== RWDD2A (RWD domain-containing protein 2A) in Homo sapiens ==

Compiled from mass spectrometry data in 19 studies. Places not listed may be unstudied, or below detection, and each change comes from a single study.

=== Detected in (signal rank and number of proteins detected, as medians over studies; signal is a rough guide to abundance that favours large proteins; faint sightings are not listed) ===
- sperm | rank 3400 of 6800 (2 studies, 2100 to 4700)
- SW480 cells | rank 4700 of 8500 (1 study)
- Flp-In T-REx 293 cells | rank 4900 of 8300 (1 study)
- induced pluripotent stem cells | rank 5000 of 8000 (1 study)
- VCaP cells | rank 4800 of 7100 (1 study)
- iPSC-derived dopaminergic neurons | rank 5600 of 8800 (1 study)
- LM2 cells | rank 5200 of 7400 (1 study)
- HEK293 cells | rank 5700 of 8700 (1 study)
- 1321N1 cells | rank 7300 of 11000 (1 study)

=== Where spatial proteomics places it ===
- cytosol | NCI-H1568 cells, NCI-H1975 cells, NCI-H727 cells
- cytosol, including cytoskeleton | MCF7 cells, NCI-H322 cells

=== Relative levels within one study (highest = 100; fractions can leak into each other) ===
- BT-549 cells 100, SK-BR-3 cells 87, LCC2 cells 78, MCF7 cells 75, down to HCC1937 cells 40
- MOLT-16 cells 100, NALM-16 cells 76, CCRF-SB cells 76, NALM-6 cells 74, down to MN-60 cells 22

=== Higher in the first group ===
- H9 human embryonic stem cells differentiating into induced neurons by NGN2 induction; day 6 vs day 0 of neuronal differentiation: 1.3-fold (n=2)
- H9 human embryonic stem cells differentiating into induced neurons by NGN2 induction; day 8 vs day 0 of neuronal differentiation: 1.4-fold (n=2)
- H9 human embryonic stem cells differentiating into induced neurons by NGN2 induction; day 10 vs day 0 of neuronal differentiation: 1.4-fold (n=2)
- H9 human embryonic stem cells differentiating into induced neurons by NGN2 induction; day 12 vs day 0 of neuronal differentiation: 1.4-fold (n=2)

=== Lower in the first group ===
- human HEK293 wild-type cells; hypoxia (1% O2, 1 week) vs normoxia (21% O2): 1.7-fold (n=3)
- human LNCaP cells; compound T (48 h) vs DMSO: 2.7-fold (n=3)
- PMA-differentiated human THP-1 macrophages; MVA infection (12 h) vs mock-infected (12 h): 1.6-fold (n=2)
- PMA-differentiated human THP-1 macrophages; MVA infection with cytosine arabinoside (12 h) vs mock-infected (12 h): 1.4-fold (n=2)
- PMA-differentiated human THP-1 macrophages; heat-inactivated MVA (12 h) vs mock-infected (12 h): 1.5-fold (n=2)

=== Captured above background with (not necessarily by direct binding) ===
- anti-AGT immunoprecipitates from human HEK293 cells; AGT-Mi-expressing cells vs untransfected cells, anti-AGT pull-down: 3.3-fold (n=3)